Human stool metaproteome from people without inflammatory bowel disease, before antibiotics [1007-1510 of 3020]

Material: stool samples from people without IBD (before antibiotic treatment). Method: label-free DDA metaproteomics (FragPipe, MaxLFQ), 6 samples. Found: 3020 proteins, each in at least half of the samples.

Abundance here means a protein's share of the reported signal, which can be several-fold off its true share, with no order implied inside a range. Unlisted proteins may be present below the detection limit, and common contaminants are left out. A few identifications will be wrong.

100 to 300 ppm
ASAH1, Acid ceramidase
ATP2A1, Sarcoplasmic/endoplasmic reticulum calcium ATPase 1
BST1, ADP-ribosyl cyclase/cyclic ADP-ribose hydrolase 2
C3, Complement C3
CD63, CD63 antigen
CKM, Creatine kinase M-type
CPO, Carboxypeptidase O
CTSD, Cathepsin D
CYCS, Cytochrome c
ENO3, Beta-enolase
FTL, Ferritin light chain
GAPDH, Glyceraldehyde-3-phosphate dehydrogenase
HSPA8, Heat shock cognate 71 kDa protein
HSPA9, Stress-70 protein, mitochondrial
MGYG000000626_01904, Orotate phosphoribosyltransferase
MGYG000000702_00534, Aldehyde-alcohol dehydrogenase
MGYG000001119_00862, Elongation factor Ts
MGYG000003323_00711, Mannosylglucosyl-3-phosphoglycerate phosphatase
MGYG000004445_00083, Reverse rubrerythrin-1
MGYG000004842_01095, putative protein
MGYG000004961_01324, hypothetical protein
MGYG000005088_00973, Fructosamine deglycase FrlB
MGYG000005105_00512, Aldehyde-alcohol dehydrogenase
MGYG000005122_00492, Phosphoenolpyruvate carboxykinase (ATP)
MGYG000005444_00648, Formate acetyltransferase
MGYG000005598_00021, Elongation factor Ts
MGYG000005751_02152, L-ribulose-5-phosphate 4-epimerase UlaF
MGYG000005846_00851, hypothetical protein
MGYG000005910_00006, Oligopeptide-binding protein OppA
MGYG000005943_01180, hypothetical protein
MGYG000005971_01385, Acetyl-CoA acetyltransferase
MGYG000005976_00958, O-acetylserine sulfhydrylase
MGYG000006022_00142, Acetate CoA-transferase subunit alpha
MGYG000006143_02233, Glycine/sarcosine/betaine reductase complex component C subunit beta
MGYG000006257_01226, hypothetical protein
MGYG000006456_00902, Glycine reductase complex component B subunit gamma
MGYG000006966_00834, Superoxide dismutase
MGYG000007062_01609, Pyrophosphate--fructose 6-phosphate 1-phosphotransferase
MGYG000007068_00161, hypothetical protein
MGYG000007123_01296, Aspartate-semialdehyde dehydrogenase 2
MGYG000007170_00805, hypothetical protein
MGYG000007280_01060, Trifunctional nucleotide phosphoesterase protein YfkN
MGYG000007329_00384, Lactose-binding protein
MGYG000007495_02058, hypothetical protein
MGYG000007602_00380, Elongation factor Ts
MGYG000007812_01140, Formate acetyltransferase
MGYG000007886_00690, O-acetylserine sulfhydrylase
MGYG000007968_00894, putative protein
MGYG000008010_02562, hypothetical protein
MGYG000008170_01357, PTS-dependent dihydroxyacetone kinase, dihydroxyacetone-binding subunit DhaK
MGYG000008257_02766, Ribulokinase
MGYG000008258_00827, Putative aminotransferase/MSMEI_6121
MGYG000008283_01146, Single-stranded DNA-binding protein
MGYG000009228_00022, B-type flagellin
MGYG000009325_00494, Glucose--fructose oxidoreductase
MGYG000009410_00655, hypothetical protein
MGYG000009677_01375, NAD-dependent malic enzyme
MGYG000009791_01125, Fructosamine deglycase FrlB
MGYG000009813_01472, Triosephosphate isomerase
MGYG000010196_02371, 3-hydroxybutyryl-CoA dehydrogenase
MGYG000010208_00133, NADP-specific glutamate dehydrogenase
MGYG000010284_00279, Branched-chain-amino-acid aminotransferase 2
MGYG000010832_01881, transaldolase
MGYG000011137_00993, putative protein
MGYG000011416_01524, Butanoate coenzyme A-transferase
MGYG000011793_01126, 3-hydroxybutyryl-CoA dehydrogenase
MGYG000012183_00434, Thioredoxin reductase
MGYG000012192_00524, hypothetical protein
MGYG000012525_00349, hypothetical protein
MGYG000012906_00444, 1,4-alpha-glucan branching enzyme GlgB
MGYG000012985_01472, hypothetical protein
MGYG000013018_01962, Acryloyl-CoA reductase electron transfer subunit beta
MGYG000013146_00050, Elongation factor G
MGYG000013396_01711, Arginine-binding extracellular protein ArtP
MGYG000013526_01612, Elongation factor G
MGYG000013529_01400, Chaperone protein DnaK
MGYG000013667_00772, hypothetical protein
MGYG000013832_01662, hypothetical protein
MGYG000014217_00461, Methyl-coenzyme M reductase I subunit beta
MGYG000014963_00954, Chaperone protein DnaK
MGYG000014982_02054, Fructosamine deglycase FrlB
MGYG000015664_02325, hypothetical protein
MGYG000015700_01267, hypothetical protein
MGYG000015836_01240, Membrane-bound lytic murein transglycosylase F
MGYG000016203_01451, Pantothenate synthetase
MGYG000016277_00581, Sulfate adenylyltransferase
MGYG000016392_01018, hypothetical protein
MGYG000016419_00029, Polyribonucleotide nucleotidyltransferase
MGYG000016486_00428, 60 kDa chaperonin
MGYG000016562_00989, hypothetical protein
MGYG000016693_00948, hypothetical protein
MGYG000016751_01710, Bifunctional protein FolD protein
MGYG000016988_01141, Lichenan-specific phosphotransferase enzyme IIA component
MGYG000017193_00713, hypothetical protein
MGYG000017739_02680, hypothetical protein
MGYG000018005_00837, Oligopeptide-binding protein SarA
MGYG000018503_00103, Triosephosphate isomerase
MGYG000018632_02022, Flagellin
MGYG000018754_01842, 3-hydroxybutyryl-CoA dehydrogenase
MGYG000019004_00746, putative nicotinate-nucleotide pyrophosphorylase [carboxylating]
MGYG000019136_00464, putative arabinose-binding protein
MGYG000019190_00511, Polyribonucleotide nucleotidyltransferase
MGYG000019298_00480, Inosine-5'-monophosphate dehydrogenase
MGYG000019765_01038, Fructosamine deglycase FrlB
MGYG000019872_00881, 4-hydroxy-3-methylbut-2-enyl diphosphate reductase
MGYG000020511_00990, Single-stranded DNA-binding protein
MGYG000020576_00202, hypothetical protein
MGYG000021520_02677, hypothetical protein
MGYG000021830_00820, hypothetical protein
MGYG000021855_01137, hypothetical protein
MGYG000022638_00271, NAD-specific glutamate dehydrogenase
MGYG000022941_01327, Dipeptide-binding protein DppE
MGYG000023114_02088, hypothetical protein
MGYG000023162_01199, Reverse rubrerythrin-1
MGYG000023498_00216, Elongation factor G
MGYG000024816_01026, Mannosylglucosyl-3-phosphoglycerate phosphatase
MGYG000024959_01308, Enolase
MGYG000026516_01572, Dihydroxy-acid dehydratase
MGYG000026796_00291, Membrane lipoprotein TmpC
MGYG000027121_01116, Adenylosuccinate synthetase
MGYG000027280_01912, Mannosylglucosyl-3-phosphoglycerate phosphatase
MGYG000027493_00137, Phosphoenolpyruvate carboxykinase
MGYG000027621_01293, Oleate hydratase
MGYG000027950_00586, Enolase
MGYG000028005_00886, hypothetical protein
MGYG000029662_01173, Inosine-5'-monophosphate dehydrogenase
MGYG000030572_00013, Serine--tRNA ligase
MGYG000031407_01132, D-proline reductase subunit gamma
MGYG000031487_00876, L-ribulose-5-phosphate 4-epimerase UlaF
MGYG000032964_02021, Acyl-CoA dehydrogenase, short-chain specific
MGYG000033554_01388, 50S ribosomal protein L5
MGYG000034725_00815, NAD-specific glutamate dehydrogenase
MGYG000035510_00106, NAD-dependent malic enzyme
MGYG000035707_02952, Hydroxypyruvate reductase
MGYG000035985_01700, D-galactose-binding periplasmic protein
MGYG000036489_00384, Urease subunit beta
MGYG000038214_00843, hypothetical protein
MGYG000038241_00314, Peroxiredoxin
MGYG000038256_01956, Sulfate adenylyltransferase subunit 1
MGYG000038504_00611, hypothetical protein
MGYG000039035_01904, Enolase
MGYG000039371_00255, Threonine--tRNA ligase 1
MGYG000039621_01670, hypothetical protein
MGYG000039645_02002, Glycogen phosphorylase
MGYG000039829_03175, HTH-type transcriptional repressor PurR
MGYG000040754_00039, Short-chain-enoyl-CoA hydratase
MGYG000041144_00629, hypothetical protein
MGYG000041779_00058, Caffeate CoA-transferase
MGYG000042163_00951, hypothetical protein
MGYG000042488_01168, D-proline reductase subunit gamma
MGYG000042742_00251, NADP-specific glutamate dehydrogenase
MGYG000043525_01794, Triosephosphate isomerase
MGYG000044182_00171, Aldehyde-alcohol dehydrogenase
MGYG000044795_00883, Glutamine--tRNA ligase
MGYG000045915_02164, hypothetical protein
MGYG000046461_01440, hypothetical protein
MGYG000048106_01575, Phosphate acetyltransferase
MGYG000050220_00223, Elongation factor Ts
MGYG000051069_00278, Dipeptide-binding protein DppE
MGYG000051075_00485, Triosephosphate isomerase
MGYG000051861_00587, Elongation factor G
MGYG000051871_01518, 3-hydroxybutyryl-CoA dehydrogenase
MGYG000051985_01315, Tyrosine recombinase XerC
MGYG000052223_01913, hypothetical protein
MGYG000052915_02044, hypothetical protein
MGYG000053706_00866, Lysine--tRNA ligase
MGYG000054410_00950, Glutamine--tRNA ligase
MGYG000054565_00369, Phosphoserine aminotransferase
MGYG000056212_01562, Fructose-bisphosphate aldolase
MGYG000057178_00252, DNA-directed RNA polymerase subunit beta
MGYG000057736_00971, NADP-specific glutamate dehydrogenase
MGYG000057826_02144, hypothetical protein
MGYG000058401_01256, Butanoate coenzyme A-transferase
MGYG000061559_00362, Flavo-diiron protein FprA1
MGYG000062529_00221, Elongation factor G
MGYG000062935_00945, Xylose isomerase
MGYG000063253_00970, Rubrerythrin-1
MGYG000064213_00562, Adenylosuccinate synthetase
MGYG000064973_00121, Acyl-CoA dehydrogenase, short-chain specific
MGYG000066223_01945, Pyruvate, phosphate dikinase
MGYG000066517_00453, Aspartate-semialdehyde dehydrogenase 2
MGYG000067114_01991, Pyruvate, phosphate dikinase
MGYG000069015_01596, hypothetical protein
MGYG000069261_00678, Pyruvate synthase
MGYG000070022_00276, Pyruvate, phosphate dikinase
MGYG000070818_01704, Bifunctional protein FolD protein
MGYG000071177_00401, 60 kDa chaperonin
MGYG000071985_02914, Flagellin
MGYG000072515_00127, Rubrerythrin
MGYG000072706_01010, hypothetical protein
MGYG000074556_01222, 2,3-bisphosphoglycerate-independent phosphoglycerate mutase
MGYG000075057_00097, Phosphoserine aminotransferase
MGYG000075447_01082, Phosphate propanoyltransferase
MGYG000076781_00827, Fructose-bisphosphate aldolase
MGYG000076943_01484, Maltodextrin phosphorylase
MGYG000076966_00844, 60 kDa chaperonin
MGYG000077383_00222, 60 kDa chaperonin
MGYG000077807_01820, Bifunctional PGK/TIM
MGYG000078249_01767, hypothetical protein
MGYG000078398_01737, hypothetical protein
MGYG000078484_00794, 30S ribosomal protein S1
MGYG000078724_00132, putative succinyl-diaminopimelate desuccinylase
MGYG000078938_01224, Elongation factor G
MGYG000078982_01354, hypothetical protein
MGYG000080535_01144, Trehalose import ATP-binding protein SugC
MGYG000080764_02358, Uronate isomerase
MGYG000081496_00229, Elongation factor Ts
MGYG000081547_01454, hypothetical protein
MGYG000082683_01116, hypothetical protein
MGYG000085633_02231, Glucose/galactose-binding lipoprotein
MGYG000085856_01706, Galactose-1-phosphate uridylyltransferase
MGYG000087491_00985, hypothetical protein
MGYG000089732_01429, hypothetical protein
MGYG000090980_00247, Carbon monoxide dehydrogenase small chain
MGYG000093754_00441, hypothetical protein
MGYG000093806_01597, Levanbiose-producing levanase
MGYG000094140_00657, Pyruvate, phosphate dikinase
MGYG000096730_00920, Elongation factor G
MGYG000096973_01344, hypothetical protein
MGYG000097528_00288, hypothetical protein
MGYG000098895_00874, D-galactose-binding periplasmic protein
MGYG000098897_01495, 30S ribosomal protein S1
MGYG000099687_00537, Glucose-6-phosphate isomerase
MGYG000100479_00032, hypothetical protein
MGYG000102082_01168, Phosphoglycerate kinase
MGYG000102443_00142, 60 kDa chaperonin
MGYG000102868_00706, Membrane lipoprotein TmpC
MGYG000104431_01002, Acetyl-CoA acetyltransferase
MGYG000104758_02069, Phosphoglycerate kinase
MGYG000106824_00988, Bifunctional purine biosynthesis protein PurH
MGYG000107123_01269, Elongation factor G
MGYG000110748_01740, Carbon monoxide dehydrogenase/acetyl-CoA synthase subunit alpha
MGYG000110784_01373, Maltodextrin phosphorylase
MGYG000111685_01782, TonB-dependent receptor SusC
MGYG000117307_00092, Lipoprotein LipO
MGYG000117776_02146, Phosphoglycerate kinase
MGYG000118159_02084, Chaperone protein DnaK
MGYG000118911_02319, Chaperone protein DnaK
MGYG000121095_00164, Inosine-5'-monophosphate dehydrogenase
MGYG000121234_01421, Fumarate reductase flavoprotein subunit
MGYG000121311_00883, Xylose isomerase
MGYG000123921_00045, hypothetical protein
MGYG000125597_01014, L-ribulose-5-phosphate 4-epimerase UlaF
MGYG000125663_01432, Uridylate kinase
MGYG000126371_01537, hypothetical protein
MGYG000126674_01605, hypothetical protein
MGYG000126726_00662, Butyrate--acetoacetate CoA-transferase subunit B
MGYG000127331_00927, Glyceraldehyde-3-phosphate dehydrogenase
MGYG000127608_00459, 60 kDa chaperonin
MGYG000127856_02049, Phosphoserine aminotransferase
MGYG000130592_01039, Chaperone protein DnaK
MGYG000130800_01349, Phosphoenolpyruvate carboxykinase (ATP)
MGYG000130806_00302, Isocitrate dehydrogenase
MGYG000132888_00212, Maltodextrin phosphorylase
MGYG000133882_01249, hypothetical protein
MGYG000135122_01916, Methylthioribulose-1-phosphate dehydratase
MGYG000137841_01630, Phosphoenolpyruvate carboxykinase (ATP)
MGYG000139304_00211, Acetylornithine aminotransferase
MGYG000139506_00462, Acetate kinase
MGYG000141133_00897, Phosphoribosylformylglycinamidine synthase
MGYG000142687_00867, Putative aminotransferase/MSMEI_6121
MGYG000143222_01103, Phosphoglycerate kinase
MGYG000146732_00402, PTS system mannose-specific EIID component
MGYG000147626_01106, Elongation factor Tu-A
MGYG000148157_01398, Pyridoxal 5'-phosphate synthase subunit PdxS
MGYG000148757_01564, Aspartate carbamoyltransferase catalytic subunit
MGYG000151266_00272, Flagellin
MGYG000153149_01235, NADP-specific glutamate dehydrogenase
MGYG000153994_00988, L-fucose isomerase
MGYG000156368_00008, Enolase
MGYG000156694_01257, Aspartate-semialdehyde dehydrogenase 2
MGYG000156694_01310, hypothetical protein
MGYG000158375_01124, D-galactose-binding periplasmic protein
MGYG000158949_00022, hypothetical protein
MGYG000159919_00432, Major outer membrane prolipoprotein Lpp
MGYG000160165_00799, Glucose-6-phosphate isomerase
MGYG000160218_00541, Reverse rubrerythrin-1
MGYG000160476_03011, Malate dehydrogenase
MGYG000161208_01387, Aspartate carbamoyltransferase catalytic subunit
MGYG000161650_01673, Purine nucleoside phosphorylase DeoD-type
MGYG000161906_02064, hypothetical protein
MGYG000162030_02760, Phosphoglycerate kinase
MGYG000162260_00084, 50S ribosomal protein L2
MGYG000162476_00280, NAD-specific glutamate dehydrogenase
MGYG000163431_02000, Elongation factor Tu
MGYG000163554_00039, Reverse rubrerythrin-1
MGYG000164411_03262, Inosose dehydratase
MGYG000165099_00805, Bifunctional purine biosynthesis protein PurH
MGYG000167689_00099, Sulfate adenylyltransferase
MGYG000167720_00543, hypothetical protein
MGYG000169154_01462, Formate acetyltransferase 1
MGYG000170779_00837, Chaperone protein DnaK
MGYG000171074_00936, hypothetical protein
MGYG000173162_01002, 4-deoxy-L-threo-5-hexosulose-uronate ketol-isomerase
MGYG000175949_00467, Aldehyde-alcohol dehydrogenase
MGYG000176037_01585, Hydroxypyruvate reductase
MGYG000177568_00314, Uridine phosphorylase
MGYG000178015_01627, hypothetical protein
MGYG000178051_00533, Formate acetyltransferase
MGYG000181089_01833, hypothetical protein
MGYG000183836_01220, Intracellular exo-alpha-L-arabinofuranosidase 2
MGYG000184280_01357, Phosphoserine aminotransferase
MGYG000186121_01245, 1-deoxy-D-xylulose-5-phosphate synthase
MGYG000186529_00444, Phosphoribosylaminoimidazole-succinocarboxamide synthase
MGYG000188215_00564, Triosephosphate isomerase
MGYG000189900_01499, Elongation factor Ts
MGYG000191648_03402, Uronate isomerase
MGYG000193764_02119, hypothetical protein
MGYG000195011_01869, Pyrroline-5-carboxylate reductase
MGYG000195540_03489, Malate dehydrogenase
MGYG000198727_00091, Cellobiose phosphorylase
MGYG000198748_00452, 60 kDa chaperonin
MGYG000201214_01272, Membrane lipoprotein TmpC
MGYG000201921_01304, Aldehyde-alcohol dehydrogenase
MGYG000202555_01066, Short-chain-enoyl-CoA hydratase
MGYG000203404_02063, Polyribonucleotide nucleotidyltransferase
MGYG000204962_02116, hypothetical protein
MGYG000207815_01341, 3-hydroxybutyryl-CoA dehydrogenase
MGYG000211062_00234, NAD-specific glutamate dehydrogenase
MGYG000211660_01538, Glycine/sarcosine/betaine reductase complex component C subunit alpha
MGYG000212544_00222, hypothetical protein
MGYG000212893_00063, hypothetical protein
MGYG000213026_00280, Fructose-bisphosphate aldolase
MGYG000214165_00407, N-acetylneuraminate lyase
MGYG000214938_01294, Phosphoglycerate kinase
MGYG000214938_01694, Acyl-CoA dehydrogenase, short-chain specific
MGYG000215307_00410, Acetyl-CoA acetyltransferase
MGYG000215568_02061, hypothetical protein
MGYG000216826_00213, Elongation factor Tu
MGYG000217149_00506, Phosphoserine aminotransferase
MGYG000217646_01850, hypothetical protein
MGYG000217827_01399, Membrane lipoprotein TmpC
MGYG000217985_01464, Elongation factor Tu
MGYG000218098_01743, hypothetical protein
MGYG000218372_00688, Short-chain-enoyl-CoA hydratase
MGYG000219779_00658, hypothetical protein
MGYG000223960_00064, Fumarate reductase flavoprotein subunit
MGYG000224172_00452, Inorganic pyrophosphatase
MGYG000225357_01355, Purine nucleoside phosphorylase DeoD-type
MGYG000226009_00923, Aspartate--tRNA ligase
MGYG000227904_00408, NADP-dependent isopropanol dehydrogenase
MGYG000231641_00881, Elongation factor G
MGYG000231825_01466, Putative thiazole biosynthetic enzyme
MGYG000232712_02030, hypothetical protein
MGYG000233286_00476, Glucose-6-phosphate isomerase
MGYG000235170_00522, HPr kinase/phosphorylase
MGYG000236889_00893, Succinate-semialdehyde dehydrogenase (acetylating)
MGYG000240174_00012, Phosphoribosylaminoimidazole-succinocarboxamide synthase
MGYG000240202_00442, hypothetical protein
MGYG000242597_00142, Maltodextrin phosphorylase
MGYG000242641_01496, LL-diaminopimelate aminotransferase
MGYG000242681_01898, Polyribonucleotide nucleotidyltransferase
MGYG000244814_02989, Glycine/sarcosine/betaine reductase complex component C subunit beta
MGYG000244902_01326, Acetate kinase
MGYG000246175_01079, Acryloyl-CoA reductase electron transfer subunit beta
MGYG000246212_02386, hypothetical protein
MGYG000247088_00696, Mannosylglucosyl-3-phosphoglycerate phosphatase
MGYG000247952_01781, hypothetical protein
MGYG000248579_00154, Autoinducer 2-binding protein LsrB
MGYG000249162_03097, Aspartate--tRNA ligase
MGYG000249684_01321, Methionine--tRNA ligase
MGYG000249971_00857, 60 kDa chaperonin
MGYG000252684_01205, Urocanate reductase
MGYG000253271_00474, Sucrose-6-phosphate hydrolase
MGYG000257221_00467, hypothetical protein
MGYG000257471_00337, Elongation factor Tu
MGYG000258102_00327, Urocanate hydratase
MGYG000261374_00354, Acetate kinase
MGYG000261440_01510, Enolase
MGYG000261871_00981, Transketolase
MGYG000267836_01530, 60 kDa chaperonin
MGYG000268427_00653, Mannosylglucosyl-3-phosphoglycerate phosphatase
MGYG000272439_01370, 50S ribosomal protein L2
MGYG000274751_00938, Glycine--tRNA ligase
MGYG000277528_00473, hypothetical protein
MGYG000280041_00770, Propanediol utilization protein PduA
MGYG000281891_01979, Acetyl-CoA acetyltransferase
MGYG000282116_00855, hypothetical protein
MGYG000282901_00381, Phosphate acetyltransferase
MGYG000286408_00211, Ribonuclease
MGYG000287872_00637, Ketol-acid reductoisomerase (NADP(+))
MSN, Moesin
MUC13, Mucin-13
MUC5AC, Mucin-5AC
MYL11, Myosin regulatory light chain 11
NCSTN, Nicastrin
PGK1, Phosphoglycerate kinase 1
RAB10, Ras-related protein Rab-10
SERPING1, Plasma protease C1 inhibitor
SIAE, Sialate O-acetylesterase
SMPDL3B, Acid sphingomyelinase-like phosphodiesterase 3b
TMEM256, Transmembrane protein 256
TNNC2, Troponin C, skeletal muscle
TNNT1, Troponin T, slow skeletal muscle
TPI1, Triosephosphate isomerase
TTN, Titin

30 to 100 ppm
ACADVL, Very long-chain specific acyl-CoA dehydrogenase, mitochondrial
CTSS, Cathepsin S
DNPEP, Aspartyl aminopeptidase
HLA-DRA, HLA class II histocompatibility antigen, DR alpha chain
MDH2, Malate dehydrogenase, mitochondrial
MGYG000000058_01530, Adenylate kinase
MGYG000000578_00773, Phosphoserine aminotransferase
MGYG000004814_00832, 50S ribosomal protein L7/L12
MGYG000004868_00725, Oligopeptide-binding protein OppA
MGYG000005362_01774, Carbon monoxide dehydrogenase 1
MGYG000005928_01366, Maltodextrin phosphorylase
MGYG000007060_00961, Aldehyde-alcohol dehydrogenase
MGYG000007183_00330, L-lactate dehydrogenase P
MGYG000008258_01472, Single-stranded DNA-binding protein
MGYG000008884_00385, hypothetical protein
MGYG000009165_01465, hypothetical protein
MGYG000011131_02303, hypothetical protein
MGYG000012348_00314, D-galactose-binding periplasmic protein
MGYG000012417_01181, Reverse rubrerythrin-1
MGYG000012424_01996, Fructose-bisphosphate aldolase
MGYG000012727_01316, UDP-glucose 4-epimerase
MGYG000013119_00191, 50S ribosomal protein L7/L12
MGYG000014224_01083, hypothetical protein
MGYG000014505_00846, Aldehyde-alcohol dehydrogenase
MGYG000015469_00619, hypothetical protein
MGYG000015649_00375, Elongation factor Ts
MGYG000015872_00585, N-acetylglucosamine-6-phosphate deacetylase
MGYG000020486_00950, Ribose import binding protein RbsB
MGYG000022322_01414, Reverse rubrerythrin-1
MGYG000024206_00421, O-acetylserine sulfhydrylase
MGYG000028022_00983, Fructose-bisphosphate aldolase
MGYG000029472_00568, hypothetical protein
MGYG000031297_01781, Pyruvate, phosphate dikinase
MGYG000031375_01924, Cysteine desulfurase IscS
MGYG000039867_01839, hypothetical protein
MGYG000041947_01185, hypothetical protein
MGYG000044743_00476, Phosphoenolpyruvate carboxykinase (ATP)
MGYG000046543_01246, hypothetical protein
MGYG000046738_00522, hypothetical protein
MGYG000048512_01894, Acryloyl-CoA reductase electron transfer subunit gamma
MGYG000049857_01175, hypothetical protein
MGYG000056013_01239, 3-ketoacyl-CoA thiolase
MGYG000057657_01368, Cytidylate kinase
MGYG000060219_00359, hypothetical protein
MGYG000062980_00340, putative manganese-dependent inorganic pyrophosphatase
MGYG000065481_01224, Glucose-1-phosphate adenylyltransferase
MGYG000065679_01418, 2,3-bisphosphoglycerate-dependent phosphoglycerate mutase
MGYG000067680_00459, hypothetical protein
MGYG000069305_02338, hypothetical protein
MGYG000071112_00083, PTS system N-acetylglucosamine-specific EIICBA component
MGYG000075066_00877, Branched-chain-amino-acid aminotransferase
MGYG000079540_01103, TelA-like protein
MGYG000080613_02199, Flagellin D
MGYG000082966_01330, O-acetylserine sulfhydrylase
MGYG000083030_02365, Chaperone protein ClpB
MGYG000084341_00524, hypothetical protein
MGYG000087819_00420, Elongation factor Ts
MGYG000088795_01172, Elongation factor Ts
MGYG000091842_00897, 6,7-dimethyl-8-ribityllumazine synthase
MGYG000097316_00982, Branched-chain-amino-acid aminotransferase
MGYG000099488_01604, Acetate kinase
MGYG000100892_00840, Acetate kinase
MGYG000101056_00644, Acetyl-CoA acetyltransferase
MGYG000108577_00793, N-acetylglucosamine-6-phosphate deacetylase
MGYG000110116_01153, Phosphoenolpyruvate carboxykinase (ATP)
MGYG000115431_02334, hypothetical protein
MGYG000123462_01237, hypothetical protein
MGYG000123979_00692, Fructose import binding protein FruE
MGYG000124544_00835, hypothetical protein
MGYG000128455_01894, hypothetical protein
MGYG000130017_00193, D-tagatose-1,6-bisphosphate aldolase subunit KbaY
MGYG000131982_02924, Glycerol kinase
MGYG000137319_01369, hypothetical protein
MGYG000138044_00947, Flagellin
MGYG000145438_00133, Sulfate adenylyltransferase subunit 1
MGYG000163472_00703, Xylulose kinase
MGYG000167461_00888, hypothetical protein
MGYG000168497_02094, Cyclic beta-(1,2)-glucan synthase NdvB
MGYG000169651_00083, hypothetical protein
MGYG000175879_01111, Elongation factor Tu
MGYG000182979_01076, hypothetical protein
MGYG000187373_01286, Fructose-bisphosphate aldolase
MGYG000190975_01579, Arginine--tRNA ligase
MGYG000191893_00165, 1-deoxy-D-xylulose-5-phosphate synthase
MGYG000195606_01930, hypothetical protein
MGYG000200908_01610, Glutamine synthetase
MGYG000202648_01232, Phosphoglycerate kinase
MGYG000207920_00337, L-arabinose isomerase
MGYG000213014_01540, Glutamine--tRNA ligase
MGYG000213712_00360, Inosine-5'-monophosphate dehydrogenase
MGYG000222989_01420, hypothetical protein
MGYG000224303_01076, Acetyl-CoA acetyltransferase
MGYG000225716_00537, 4-hydroxy-3-methylbut-2-enyl diphosphate reductase
MGYG000236625_00053, hypothetical protein
MGYG000239280_01046, Dihydroorotate dehydrogenase B (NAD(+)), electron transfer subunit
MGYG000244655_00284, Succinyl-CoA:coenzyme A transferase
MGYG000244700_01732, Adenylosuccinate synthetase
MGYG000248427_00725, hypothetical protein
MGYG000261867_00460, 2,3-bisphosphoglycerate-independent phosphoglycerate mutase
MGYG000265263_00170, Elongation factor Tu-B
MGYG000265958_01145, DNA gyrase subunit A
MGYG000267437_00526, Glucose-1-phosphate adenylyltransferase
MGYG000272901_01324, hypothetical protein
MGYG000277542_00924, Chaperone protein DnaK
MGYG000277752_00521, hypothetical protein
MGYG000286372_01924, O-acetylserine sulfhydrylase
MGYG000287534_01786, hypothetical protein
PKM, Pyruvate kinase PKM